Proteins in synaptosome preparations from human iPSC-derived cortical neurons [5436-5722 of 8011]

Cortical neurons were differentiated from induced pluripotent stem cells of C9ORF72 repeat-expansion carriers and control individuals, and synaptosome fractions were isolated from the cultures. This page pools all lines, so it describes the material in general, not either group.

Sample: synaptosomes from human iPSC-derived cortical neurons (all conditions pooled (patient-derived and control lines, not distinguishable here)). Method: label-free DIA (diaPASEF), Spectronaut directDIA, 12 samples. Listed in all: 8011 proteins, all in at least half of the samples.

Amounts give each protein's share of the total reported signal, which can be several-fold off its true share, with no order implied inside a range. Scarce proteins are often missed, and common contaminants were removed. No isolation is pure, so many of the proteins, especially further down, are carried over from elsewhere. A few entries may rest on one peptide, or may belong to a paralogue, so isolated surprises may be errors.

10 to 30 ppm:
symbol,annotated_in
ABCC1,cell membrane and basolateral cell membrane
ABCD4,endoplasmic reticulum and lysosome
ABHD4,
ABL1,cytoplasm and cytoskeleton
ACBD6,cytoplasm and nucleus
ACTR8,nucleus and chromosome
AFG2A,cytoplasm and mitochondrion
AGO4,cytoplasm and p-body
AK6,cytoplasm and nucleus
ALAD,cytoplasm and cytosol
ALG11,endoplasmic reticulum
ANKH,cell membrane
ANKRD11,nucleus
ANKRD46,membrane
ANOS1,cell membrane and secreted
AP5M1,cytoplasm and cytosol
ARHGEF10L,cytoplasm
ARHGEF11,cytoplasm and membrane
ARMC6,
ARSA,endoplasmic reticulum and lysosome
ASL,
ATG16L1,cytoplasm and preautophagosomal structure membrane
ATP11C,cell membrane and endoplasmic reticulum
ATP6V1F,cytoplasmic vesicle and secretory vesicle
BBS1,cell projection and cilium membrane
BCAT2,mitochondrion
BCL7C,
BECN1,cytoplasm and Golgi
BIN3,cytoplasm and cytoskeleton
BORCS7,lysosome
BRINP1,cytoplasm
BRINP2,secreted
BSDC1,
C1GALT1C1,membrane
C1orf226,
C7orf25,
CACTIN,nucleus and cytoplasm
CACUL1,
CAMKK2,nucleus and cytoplasm
CD81,cell membrane and basolateral cell membrane
CDC42EP3,endomembrane system and cytoplasm
CDKAL1,endoplasmic reticulum
CDR2L,
CEP120,cytoplasm and cytoskeleton
CEP128,cytoplasm and cytoskeleton
CFAP410,mitochondrion and cytoplasm
CFAP418,cytoplasm and photoreceptor inner segment
CHGB,secreted
CHM,cytoplasm and cytosol
CNNM3,cell membrane
CNOT6,cytoplasm and nucleus
CNPY4,secreted
COA1,mitochondrion
COG1,Golgi
COG3,Golgi
COX16,mitochondrion
CRNKL1,nucleus
CSTF1,nucleus
CUEDC2,cytoplasm and nucleus
CYP2U1,endoplasmic reticulum and microsome membrane
CYP4X1,endoplasmic reticulum and microsome membrane
DCP2,cytoplasm and p-body
DDX21,nucleus and nucleolus
DDX49,nucleus and nucleolus
DENND2A,cytoplasm and cytoskeleton
DEPDC5,lysosome and cytoplasm
DGKZ,nucleus and cytoplasm
DLX1,nucleus
DNAJC2,nucleus and cytoplasm
DNAJC21,cytoplasm and nucleus
DNALI1,cell projection and cilium
DOC2A,lysosome and cytoplasmic vesicle
DPF1,cytoplasm and nucleus
EFS,
ELP5,nucleus and cytoplasm
ERI1,cytoplasm and nucleus
ERI3,
FADD,cytoplasm
FAM124A,
FAM193B,cytoplasm and nucleus
FAM210A,membrane and mitochondrion
FAM91A1,Golgi and cytoplasmic vesicle
FAM98C,
FBXO2,cytoplasm and microsome membrane
FBXW8,cytoplasm and perinuclear region
FGFR2,cell membrane and Golgi
FHIP2A,
FOXJ3,nucleus
FZD2,membrane and cell membrane
GABPB1,nucleus
GALNT17,Golgi
GAREM1,
GET1,endoplasmic reticulum
GFER,mitochondrion and cytoplasm
GLMN,
GNPNAT1,Golgi and endosome membrane
GOLM2,membrane
GPRC5B,cell membrane and cytoplasmic vesicle membrane
GPRIN2,
GPRIN3,
GRAMD4,mitochondrion and endoplasmic reticulum
GRN,secreted and lysosome
GSX2,nucleus and cytoplasm
GTF2H2/GTF2H2C,nucleus
HELZ,nucleus
HIVEP2,nucleus
HMGN1,nucleus and cytoplasm
HS6ST1,membrane
IFT56,cell projection and cilium
IL1RAPL1,cell membrane and cytoplasm
INPP5J,cytoplasm
INTS13,nucleus and cytoplasm
ITPKB,cytoplasm and cytoskeleton
JCAD,cell junction and adherens junction
JPH1,cell membrane and endoplasmic reticulum
KATNB1,cytoplasm and cytoskeleton
KCTD21,
KIAA1217,cytoplasm and cytoskeleton
KIF23,nucleus and cytoplasm
KLHDC4,
LEMD3,nucleus
LMO7,
LPCAT2,endoplasmic reticulum and Golgi
LRFN4,membrane
LRRC8D,cell membrane and endoplasmic reticulum
LRRFIP1,nucleus and cytoplasm
MALSU1,mitochondrion
MAN1A2,Golgi
MANBAL,membrane
MANEAL,Golgi
MAPDA,
MARCHF6,endoplasmic reticulum
MARK4,cytoplasm and cytoskeleton
MCUR1,mitochondrion
MDGA2,cell membrane
MED15,cytoplasm and nucleus
MEIS1/MEIS2,nucleus
MKLN1,cytoplasm and cytosol
MOB2,nucleus and cytoplasm
MOCS3,cytoplasm and cytosol
MOSPD3,membrane
MT-ND5,mitochondrion
MTSS1,cytoplasm and cytoskeleton
MTX3,mitochondrion
MYO1C,cytoplasm and nucleus
NADSYN1,
NAF1,cytoplasm and nucleus
NDST1,Golgi
NFYC,nucleus
NKTR,cell membrane
NOL7,nucleus and nucleolus
NQO2,cytoplasm
NRBF2,nucleus and cytoplasm
NSMAF,
NUBPL,mitochondrion
NUDT19,peroxisome
NUP153,nucleus and nuclear pore complex
NUSAP1,cytoplasm and nucleus
ORC4,nucleus
OSBPL10,cytoplasm and cytoskeleton
OSTF1,cytoplasm
PBK,
PDE4D,apical cell membrane and cytoplasm
PGPEP1,cytoplasm
PHLDA3,cytoplasm and membrane
PHRF1,
PIGX,endoplasmic reticulum
PLA2G4C,cell membrane and endoplasmic reticulum
PLCXD2,nucleus
PLEKHJ1,
POGLUT2,endoplasmic reticulum
POLD2,nucleus
POP7,nucleus and nucleolus
PPP1R37,
PPP4R3B,cytoplasm and cytoskeleton
PRC1,nucleus and cytoplasm
PSAP,lysosome and secreted
PSME4,cytoplasm and cytosol
PSRC1,cytoplasm and cytoskeleton
PTPRN2,cytoplasmic vesicle and secretory vesicle membrane
PTPRO,membrane
PTRHD1,
QRSL1,mitochondrion
QSOX1,Golgi and secreted
RAB11FIP1,recycling endosome and cytoplasmic vesicle
RAB28,cell membrane and cytoplasm
RABEP1,cytoplasm and early endosome
RALGAPA2,cytoplasm
RALYL,
RAPGEF6,cytoplasm and cell membrane
RASA4,cytoplasm and cytosol
RBFA,mitochondrion
RBM15B,nucleus and nucleoplasm
RBM7,nucleus and nucleoplasm
RFT1,endoplasmic reticulum
RFTN2,cell membrane
RNF139,endoplasmic reticulum
RPIA,
RPP30,nucleus and nucleolus
RWDD1,
S100A13,cytoplasm and secreted
SACS,cytoplasm
SALL1,nucleus
SALL3,nucleus
SAMD10,
SAP30,nucleus
SCAP,endoplasmic reticulum and Golgi
SCN3B,cell membrane
SDSL,
SECISBP2L,
SENP8,
SERINC3,cell membrane and Golgi
SETD1A,nucleus and chromosome
SEZ6L,endoplasmic reticulum
SEZ6L2,cell membrane and endoplasmic reticulum
SGF29,nucleus
SH2D3C,cytoplasm and cell membrane
SH3BP2,
SHANK3,cytoplasm and postsynaptic density
SHFL,cytoplasm and nucleus
SIN3A,nucleus and nucleolus
SIPA1L3,apical cell membrane
SLC12A7,cell membrane
SLC25A17,cytoplasm and peroxisome
SLC25A26,mitochondrion
SLC2A6,lysosome
SLC35E1,membrane
SLC37A4,endoplasmic reticulum
SLC39A11,cell membrane and nucleus
SLC41A3,mitochondrion
SLC4A1AP,nucleus and cytoplasm
SLC6A9,cell membrane
SLCO3A1,basolateral cell membrane and apical cell membrane
SLIT2,secreted
SLITRK1,membrane and secreted
SMDT1,mitochondrion
SNAP47,endomembrane system and cytoplasm
SNX25,endosome membrane
SPOCK1,secreted and extracellular space
SSH2,cytoplasm and cytoskeleton
STUM,membrane
SUPT6H,nucleus
SYBU,cytoplasm and cytoskeleton
SYF2,nucleus
TAB3,
TADA1,nucleus
TAOK3,cytoplasm and cell membrane
TAP1,endoplasmic reticulum
TAX1BP1,cytoplasm and mitochondrion
TBK1,cytoplasm
TCF4,nucleus
TENM3,cell membrane and cell projection
TEX10,nucleus and nucleoplasm
TEX2,endoplasmic reticulum and nucleus
TFE3,cytoplasm and cytosol
TIAM1,cell junction and cell membrane
TIMM10B,mitochondrion
TIMMDC1,mitochondrion
TLK2,nucleus and nucleoplasm
TMCC1,endoplasmic reticulum
TMEM38B,endoplasmic reticulum
TMPPE,membrane
TNFAIP8L1,cytoplasm
TNFAIP8L3,cytoplasm and cell membrane
TOP2A,cytoplasm and nucleus
TP53BP2,cytoplasm and perinuclear region
TRIM27,nucleus and cytoplasm
TRIP12,nucleus and nucleoplasm
TRMT61B,mitochondrion
TSR1,nucleus and nucleolus
TXNL4A,nucleus
UBE2G1,
UTP18,nucleus and nucleolus
VSTM2L,
WDR24,lysosome
WDR59,lysosome
WIPF1,cytoplasmic vesicle and cytoplasm
WNT7A,secreted and extracellular space
XPNPEP3,mitochondrion and cytoplasm
YBX2,cytoplasm and nucleus
ZDHHC17,Golgi and cytoplasmic vesicle membrane
ZEB2,nucleus and chromosome
ZFAND3,
ZFP91,nucleus
ZGPAT,nucleus
ZNF618,nucleus and chromosome
ZNF768,nucleus and chromosome